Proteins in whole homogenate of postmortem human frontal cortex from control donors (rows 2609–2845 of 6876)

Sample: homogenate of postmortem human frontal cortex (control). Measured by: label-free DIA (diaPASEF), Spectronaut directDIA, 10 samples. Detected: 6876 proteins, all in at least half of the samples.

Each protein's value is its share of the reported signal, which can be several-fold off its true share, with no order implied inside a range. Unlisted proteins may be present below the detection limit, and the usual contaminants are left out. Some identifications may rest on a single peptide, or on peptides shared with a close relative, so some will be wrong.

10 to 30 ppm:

| gene | protein id | protein |
| --- | --- | --- |
| ABHD14B | Q96IU4 | Putative protein-lysine deacylase ABHD14B |
| ADH1B | P00325 | All-trans-retinol dehydrogenase [NAD(+)] ADH1B |
| AFDN | P55196 | Afadin |
| AGAP2 | Q99490 | Arf-GAP with GTPase, ANK repeat and PH domain-containing protein 2 |
| AGFG1 | P52594 | Arf-GAP domain and FG repeat-containing protein 1 |
| AP3B1 | O00203 | AP-3 complex subunit beta-1 |
| APBA1 | Q02410 | Amyloid-beta A4 precursor protein-binding family A member 1 |
| ARFIP1 | P53367 | Arfaptin-1 |
| ARHGDIB | P52566 | Rho GDP-dissociation inhibitor 2 |
| ARHGEF28 | Q8N1W1 | Rho guanine nucleotide exchange factor 28 |
| ARIH1 | Q9Y4X5 | E3 ubiquitin-protein ligase ARIH1 |
| ATAT1 | Q5SQI0 | Alpha-tubulin N-acetyltransferase 1 |
| ATP1B3 | P54709 | Sodium/potassium-transporting ATPase subunit beta-3 |
| ATP5MC1/ATP5MC3/ATP5MC2 | P05496 | ATP synthase F(0) complex subunit C1, mitochondrial |
| BCAS3 | Q9H6U6 | BCAS3 microtubule associated cell migration factor |
| BPHL | Q86WA6 | Serine hydrolase BPHL |
| BRINP1 | O60477 | BMP/retinoic acid-inducible neural-specific protein 1 |
| BRSK2 | Q8IWQ3 | Serine/threonine-protein kinase BRSK2 |
| BTF3 | P20290 | Transcription factor BTF3 |
| C19orf12 | Q9NSK7 | Protein C19orf12 |
| C2CD4C | Q8TF44 | C2 calcium-dependent domain-containing protein 4C |
| CADPS2 | Q86UW7 | Calcium-dependent secretion activator 2 |
| CAMKK1 | Q8N5S9 | Calcium/calmodulin-dependent protein kinase kinase 1 |
| CASTOR2 | A6NHX0 | Cytosolic arginine sensor for mTORC1 subunit 2 |
| CAVIN1 | Q6NZI2 | Caveolae-associated protein 1 |
| CBLN2 | Q8IUK8 | Cerebellin-2 |
| CCDC25 | Q86WR0 | Coiled-coil domain-containing protein 25 |
| CD44 | P16070 | CD44 antigen |
| CDC42BPA | Q5VT25 | Serine/threonine-protein kinase MRCK alpha |
| CEP170 | Q5SW79 | Centrosomal protein of 170 kDa |
| CFB | P00751 | Complement factor B |
| CHID1 | Q9BWS9 | Chitinase domain-containing protein 1 |
| CHMP4A | Q9BY43 | Charged multivesicular body protein 4a |
| CNN1 | P51911 | Calponin-1 |
| CNTNAP5 | Q8WYK1 | Contactin-associated protein-like 5 |
| COL4A2 | P08572 | Collagen alpha-2(IV) chain |
| COMMD4 | Q9H0A8 | COMM domain-containing protein 4 |
| COQ10B | Q9H8M1 | Coenzyme Q-binding protein COQ10 homolog B, mitochondrial |
| COQ7 | Q99807 | NADPH-dependent 3-demethoxyubiquinone 3-hydroxylase, mitochondrial |
| CORIN | Q9Y5Q5 | Atrial natriuretic peptide-converting enzyme |
| CPNE2 | Q96FN4 | Copine-2 |
| CPOX | P36551 | Oxygen-dependent coproporphyrinogen-III oxidase, mitochondrial |
| CSNK2B | P67870 | Casein kinase II subunit beta |
| CTSA | P10619 | Lysosomal protective protein |
| DCPS | Q96C86 | m7GpppX diphosphatase |
| DDI2 | Q5TDH0 | Protein DDI1 homolog 2 |
| DDX23 | Q9BUQ8 | Probable ATP-dependent RNA helicase DDX23 |
| DDX24 | Q9GZR7 | ATP-dependent RNA helicase DDX24 |
| DDX3X | O00571 | ATP-dependent RNA helicase DDX3X |
| DEF6 | Q9H4E7 | Differentially expressed in FDCP 6 homolog |
| DERA | Q9Y315 | Deoxyribose-phosphate aldolase |
| DHRS4 | Q9BTZ2 | Dehydrogenase/reductase SDR family member 4 |
| DHX30 | Q7L2E3 | ATP-dependent RNA helicase DHX30 |
| DIP2C | Q9Y2E4 | Disco-interacting protein 2 homolog C |
| DLGAP3 | O95886 | Disks large-associated protein 3 |
| DNAJC2 | Q99543 | DnaJ homolog subfamily C member 2 |
| DPCD | Q9BVM2 | Protein DPCD |
| DRAP1 | Q14919 | Dr1-associated corepressor |
| EIF3K | Q9UBQ5 | Eukaryotic translation initiation factor 3 subunit K |
| EMB | Q6PCB8 | Embigin |
| ERG28 | Q9UKR5 | Ergosterol biosynthetic protein 28 homolog |
| ERMN | Q8TAM6 | Ermin |
| ETHE1 | O95571 | Persulfide dioxygenase ETHE1, mitochondrial |
| EXOC5 | O00471 | Exocyst complex component 5 |
| F3 | P13726 | Tissue factor |
| FAHD2B | Q6P2I3 | Oxaloacetate tautomerase FAHD2B, mitochondrial |
| FAM162A | Q96A26 | Protein FAM162A |
| FAM169A | Q9Y6X4 | Soluble lamin-associated protein of 75 kDa |
| FBLN1 | P23142 | Fibulin-1 |
| FBXO44 | Q9H4M3 | F-box only protein 44 |
| FBXO7 | Q9Y3I1 | F-box only protein 7 |
| FLII | Q13045 | Protein flightless-1 homolog |
| FMN2 | Q9NZ56 | Formin-2 |
| FNBP1 | Q96RU3 | Formin-binding protein 1 |
| G3BP1 | Q13283 | Ras GTPase-activating protein-binding protein 1 |
| GADD45GIP1 | Q8TAE8 | Large ribosomal subunit protein mL64 |
| GALE | Q14376 | UDP-glucose 4-epimerase |
| GCFC2 | P16383 | Intron Large complex component GCFC2 |
| GIMAP4 | Q9NUV9 | GTPase IMAP family member 4 |
| GMPS | P49915 | GMP synthase [glutamine-hydrolyzing] |
| GNPNAT1 | Q96EK6 | Glucosamine 6-phosphate N-acetyltransferase |
| GRIP1 | Q9Y3R0 | Glutamate receptor-interacting protein 1 |
| GUK1 | Q16774 | Guanylate kinase |
| H2AC4/H2AC25 | P04908 | Histone H2A type 1-B/E |
| HDDC3 | Q8N4P3 | Guanosine-3',5'-bis(diphosphate) 3'-pyrophosphohydrolase MESH1 |
| HEXB | P07686 | Beta-hexosaminidase subunit beta |
| HNRNPUL1 | Q9BUJ2 | Heterogeneous nuclear ribonucleoprotein U-like protein 1 |
| HOMER2 | Q9NSB8 | Homer protein homolog 2 |
| IGFBP5 | P24593 | Insulin-like growth factor-binding protein 5 |
| IGHV4-4 | A0A075B6R2 | Immunoglobulin heavy variable 4-4 |
| IGKV4-1 | P06312 | Immunoglobulin kappa variable 4-1 |
| IGLV1-47 | P01700 | Immunoglobulin lambda variable 1-47 |
| IGSF21 | Q96ID5 | Immunoglobulin superfamily member 21 |
| IMPDH2 | P12268 | Inosine-5'-monophosphate dehydrogenase 2 |
| INPP5A | Q14642 | Inositol polyphosphate-5-phosphatase A |
| IPO8 | O15397 | Importin-8 |
| ITIH2 | P19823 | Inter-alpha-trypsin inhibitor heavy chain H2 |
| ITPKA | P23677 | Inositol-trisphosphate 3-kinase A |
| KIAA1217 | Q5T5P2 | Sickle tail protein homolog |
| KIF1B | O60333 | Kinesin-like protein KIF1B |
| LGALS8 | O00214 | Galectin-8 |
| LRRK1 | Q38SD2 | Leucine-rich repeat serine/threonine-protein kinase 1 |
| LRRTM4 | Q86VH4 | Leucine-rich repeat transmembrane neuronal protein 4 |
| MACROH2A1 | O75367 | Core histone macro-H2A.1 |
| MALSU1 | Q96EH3 | Mitochondrial assembly of ribosomal large subunit protein 1 |
| MAN1C1 | Q9NR34 | Mannosyl-oligosaccharide 1,2-alpha-mannosidase IC |
| MARK2 | Q7KZI7 | Serine/threonine-protein kinase MARK2 |
| MICAL3 | Q7RTP6 | [F-actin]-monooxygenase MICAL3 |
| MLYCD | O95822 | Malonyl-CoA decarboxylase, mitochondrial |
| MPDU1 | O75352 | Mannose-P-dolichol utilization defect 1 protein |
| MRPL19 | P49406 | Large ribosomal subunit protein bL19m |
| MRPL9 | Q9BYD2 | Large ribosomal subunit protein bL9m |
| MRPS16 | Q9Y3D3 | Small ribosomal subunit protein bS16m |
| MRPS18B | Q9Y676 | Small ribosomal subunit protein mS40 |
| MRPS34 | P82930 | Small ribosomal subunit protein mS34 |
| MSI2 | Q96DH6 | RNA-binding protein Musashi homolog 2 |
| MSRA | Q9UJ68 | Mitochondrial peptide methionine sulfoxide reductase |
| MVP | Q14764 | Major vault protein |
| MYG1 | Q9HB07 | MYG1 exonuclease |
| NAA50 | Q9GZZ1 | N-alpha-acetyltransferase 50 |
| NAA80 | Q93015 | N-alpha-acetyltransferase 80 |
| NARS2 | Q96I59 | Asparaginyl-tRNA synthetase |
| NDUFB6 | O95139 | NADH dehydrogenase [ubiquinone] 1 beta subcomplex subunit 6 |
| NEMF | O60524 | Ribosome quality control complex subunit NEMF |
| NISCH | Q9Y2I1 | Nischarin |
| NME7 | Q9Y5B8 | Nucleoside diphosphate kinase homolog 7 |
| NMT2 | O60551 | Glycylpeptide N-tetradecanoyltransferase 2 |
| NOP58 | Q9Y2X3 | Nucleolar protein 58 |
| NPEPL1 | Q8NDH3 | Probable aminopeptidase NPEPL1 |
| NRAS | P01111 | GTPase NRas |
| NRIP2 | Q9BQI9 | Nuclear receptor-interacting protein 2 |
| NRN1 | Q9NPD7 | Neuritin |
| NT5C2 | P49902 | Cytosolic purine 5'-nucleotidase |
| NUDT16 | Q96DE0 | U8 snoRNA-decapping enzyme |
| NYAP1 | Q6ZVC0 | Neuronal tyrosine-phosphorylated phosphoinositide-3-kinase adapter 1 |
| OIT3 | Q8WWZ8 | Oncoprotein-induced transcript 3 protein |
| OLFM3 | Q96PB7 | Noelin-3 |
| PALLD | Q8WX93 | Palladin |
| PARVA | Q9NVD7 | Alpha-parvin |
| PCBD2 | Q9H0N5 | Pterin-4-alpha-carbinolamine dehydratase 2 |
| PCBP3 | P57721 | Poly(rC)-binding protein 3 |
| PCNP | Q8WW12 | PEST proteolytic signal-containing nuclear protein |
| PCYOX1L | Q8NBM8 | Prenylcysteine oxidase 1-like |
| PCYT1B | Q9Y5K3 | Choline-phosphate cytidylyltransferase B |
| PDXDC1 | Q6P996 | Pyridoxal-dependent decarboxylase domain-containing protein 1 |
| PGGT1B | P53609 | Geranylgeranyl transferase type-1 subunit beta |
| PHACTR1 | Q9C0D0 | Phosphatase and actin regulator 1 |
| PHAF1 | Q9BSU1 | Phagosome assembly factor 1 |
| PIN4 | Q9Y237 | Peptidyl-prolyl cis-trans isomerase NIMA-interacting 4 |
| PITPNM1 | O00562 | Membrane-associated phosphatidylinositol transfer protein 1 |
| PLG | P00747 | Plasminogen |
| POLR2A | P24928 | DNA-directed RNA polymerase II subunit RPB1 |
| PPA2 | Q9H2U2 | Inorganic pyrophosphatase 2, mitochondrial |
| PPARGC1B | Q86YN6 | Peroxisome proliferator-activated receptor gamma coactivator 1-beta |
| PPIL3 | Q9H2H8 | Peptidyl-prolyl cis-trans isomerase-like 3 |
| PPP1R14A | Q96A00 | Protein phosphatase 1 regulatory subunit 14A |
| PRMT1 | Q99873 | Protein arginine N-methyltransferase 1 |
| PRPF38A | Q8NAV1 | Pre-mRNA-splicing factor 38A |
| PRRT1 | Q99946 | Proline-rich transmembrane protein 1 |
| PSMC3 | P17980 | 26S proteasome regulatory subunit 6A |
| PTBP1 | P26599 | Polypyrimidine tract-binding protein 1 |
| PTGFRN | Q9P2B2 | Prostaglandin F2 receptor negative regulator |
| PTPRA | P18433 | Receptor-type tyrosine-protein phosphatase alpha |
| PTPRE | P23469 | Receptor-type tyrosine-protein phosphatase epsilon |
| PURG | Q9UJV8 | Purine-rich element-binding protein gamma |
| RABGAP1L | Q5R372 | Rab GTPase-activating protein 1-like |
| RAF1 | P04049 | RAF proto-oncogene serine/threonine-protein kinase |
| RALGAPA1 | Q6GYQ0 | Ral GTPase-activating protein subunit alpha-1 |
| RANBP6 | O60518 | Ran-binding protein 6 |
| RAP1GAP2 | Q684P5 | Rap1 GTPase-activating protein 2 |
| RBM22 | Q9NW64 | Pre-mRNA-splicing factor RBM22 |
| RCN1 | Q15293 | Reticulocalbin-1 |
| RDH11 | Q8TC12 | Retinol dehydrogenase 11 |
| RENBP | P51606 | N-acylglucosamine 2-epimerase |
| RHOG | P84095 | Rho-related GTP-binding protein RhoG |
| RIPOR2 | Q9Y4F9 | Rho family-interacting cell polarization regulator 2 |
| RPL37 | P61927 | Large ribosomal subunit protein eL37 |
| RPN1 | P04843 | Dolichyl-diphosphooligosaccharide--protein glycosyltransferase subunit 1 |
| RTCA | O00442 | RNA 3'-terminal phosphate cyclase |
| RTF1 | Q92541 | RNA polymerase-associated protein RTF1 homolog |
| RTN4IP1 | Q8WWV3 | NAD(P)H oxidoreductase RTN4IP1, mitochondrial |
| RTN4R | Q9BZR6 | Reticulon-4 receptor |
| S100A10 | P60903 | Protein S100-A10 |
| SCRN3 | Q0VDG4 | Secernin-3 |
| SERPINE2 | P07093 | Glia-derived nexin |
| SETD7 | Q8WTS6 | Histone-lysine N-methyltransferase SETD7 |
| SF3A3 | Q12874 | Splicing factor 3A subunit 3 |
| SHANK1 | Q9Y566 | SH3 and multiple ankyrin repeat domains protein 1 |
| SHMT2 | P34897 | Serine hydroxymethyltransferase, mitochondrial |
| SHOC2 | Q9UQ13 | Leucine-rich repeat protein SHOC-2 |
| SIRPB1 | O00241 | Signal-regulatory protein beta-1 |
| SKIC8 | Q9GZS3 | Superkiller complex protein 8 |
| SLC1A4 | P43007 | Neutral amino acid transporter A |
| SLC1A6 | P48664 | Excitatory amino acid transporter 4 |
| SLC6A17 | Q9H1V8 | Sodium-dependent neutral amino acid transporter SLC6A17 |
| SMOC1 | Q9H4F8 | SPARC-related modular calcium-binding protein 1 |
| SNRNP40 | Q96DI7 | U5 small nuclear ribonucleoprotein 40 kDa protein |
| SNTB2 | Q13425 | Beta-2-syntrophin |
| SNX9 | Q9Y5X1 | Sorting nexin-9 |
| SPAG9 | O60271 | C-Jun-amino-terminal kinase-interacting protein 4 |
| SPOCK2 | Q92563 | Testican-2 |
| SRRM1 | Q8IYB3 | Serine/arginine repetitive matrix protein 1 |
| STRBP | Q96SI9 | Spermatid perinuclear RNA-binding protein |
| STRIP1 | Q5VSL9 | Striatin-interacting protein 1 |
| SYNE3 | Q6ZMZ3 | Nesprin-3 |
| SYNJ2 | O15056 | Synaptojanin-2 |
| TANGO2 | Q6ICL3 | Transport and Golgi organization protein 2 homolog |
| TCEA1 | P23193 | Transcription elongation factor A protein 1 |
| TGFBR3 | Q03167 | Transforming growth factor beta receptor type 3 |
| TNFAIP8L3 | Q5GJ75 | Tumor necrosis factor alpha-induced protein 8-like protein 3 |
| TNIK | Q9UKE5 | TRAF2 and NCK-interacting protein kinase |
| TNPO2 | O14787 | Transportin-2 |
| TOP2B | Q02880 | DNA topoisomerase 2-beta |
| TRA2A | Q13595 | Transformer-2 protein homolog alpha |
| TRAPPC2L | Q9UL33 | Trafficking protein particle complex subunit 2-like protein |
| TRAPPC9 | Q96Q05 | Trafficking protein particle complex subunit 9 |
| TSC22D1 | Q15714 | TSC22 domain family protein 1 |
| TTC9C | Q8N5M4 | Tetratricopeptide repeat protein 9C |
| TTPAL | Q9BTX7 | Alpha-tocopherol transfer protein-like |
| UBA5 | Q9GZZ9 | Ubiquitin-like modifier-activating enzyme 5 |
| UBE2D1 | P51668 | Ubiquitin-conjugating enzyme E2 D1 |
| UBQLN2 | Q9UHD9 | Ubiquilin-2 |
| UBXN1 | Q04323 | UBX domain-containing protein 1 |
| UBXN6 | Q9BZV1 | UBX domain-containing protein 6 |
| UCHL5 | Q9Y5K5 | Ubiquitin carboxyl-terminal hydrolase isozyme L5 |
| USP46 | P62068 | Ubiquitin carboxyl-terminal hydrolase 46 |
| VPS13A | Q96RL7 | Intermembrane lipid transfer protein VPS13A |
| VPS16 | Q9H269 | Vacuolar protein sorting-associated protein 16 homolog |
| WASH6P | Q9NQA3 | WAS protein family homolog 6 |
| WDR17 | Q8IZU2 | WD repeat-containing protein 17 |
| WDR45 | Q9Y484 | WD repeat domain phosphoinositide-interacting protein 4 |
| WDR5 | P61964 | WD repeat-containing protein 5 |
| WDR82 | Q6UXN9 | WD repeat-containing protein 82 |
| XPO1 | O14980 | Exportin-1 |
| YBX3 | P16989 | Y-box-binding protein 3 |
| ZC3H6 | P61129 | Zinc finger CCCH domain-containing protein 6 |
| ZNF706 | Q9Y5V0 | Zinc finger protein 706 |